# ITIH1 Inter-alpha-trypsin inhibitor heavy chain H1 in Bos taurus

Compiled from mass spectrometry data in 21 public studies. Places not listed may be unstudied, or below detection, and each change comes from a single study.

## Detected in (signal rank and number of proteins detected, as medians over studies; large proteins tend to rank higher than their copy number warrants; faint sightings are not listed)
cumulus cells [#10 of 2100 (1 study)]
blood serum [#36 of 400 (1 study)]
blood plasma [#50 of 220 (2 studies, 48 to 53)]
corpus luteum [#180 of 1700 (1 study)]
milk (Bos mutus with Bos taurus) [#160 of 410 (1 study)]
submandibular gland [#460 of 3100 (1 study)]
yogurt (microbial community with Bos taurus) [#240 of 580 (1 study)]
milk [#230 of 410 (2 studies, 190 to 260)]
kefir (microbial community with Bos taurus) [#250 of 390 (1 study)]
testis [#890 of 4400 (1 study)]
cottage cheese (microbial community with Bos taurus) [#360 of 700 (1 study)]
anterior pituitary [#940 of 3800 (1 study)]
vitreous humor [#540 of 1200 (1 study)]
rumen wall [#380 of 560 (1 study)]
kidney [#1200 of 5200 (1 study)]
rumen epithelium [#1500 of 3000 (1 study)]
embryo [#1100 of 1700 (1 study)]
arcuate nucleus [#2500 of 4300 (1 study)]

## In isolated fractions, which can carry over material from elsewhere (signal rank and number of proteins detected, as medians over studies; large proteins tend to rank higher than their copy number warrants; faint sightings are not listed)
fetal bovine serum, small extracellular vesicles [#41 of 800 (1 study)]
uterine fluid, extracellular vesicles [#120 of 1600 (2 studies, 43 to 210)]
oviduct, decellularized extracellular matrix [#210 of 2500 (1 study)]
ovarian medulla, decellularized extracellular matrix [#240 of 2200 (1 study)]
ovarian cortex, decellularized extracellular matrix [#240 of 1900 (1 study)]
blood serum, filter-retained particles [#230 of 1100 (1 study)]
endometrium, decellularized extracellular matrix [#450 of 1900 (1 study)]

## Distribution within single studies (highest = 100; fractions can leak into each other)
ovarian medulla decellularized extracellular matrix 100, oviduct decellularized extracellular matrix 93, ovarian cortex decellularized extracellular matrix 87, endometrium decellularized extracellular matrix 33

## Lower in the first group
estrous cycle day 8-12 vs day 5-7 — corpus luteum of German Fleckvieh dairy cows — 2.3-fold (n=8)
heat inactivation after EV depletion vs heat inactivation before EV depletion — small extracellular vesicles isolated by ultracentrifugation from foetal bovine serum — 2.1-fold (n=3)

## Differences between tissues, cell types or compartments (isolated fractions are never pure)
endometrium vs oviduct — Bos taurus decellularized extracellular matrix — 2.8-fold lower (n=10)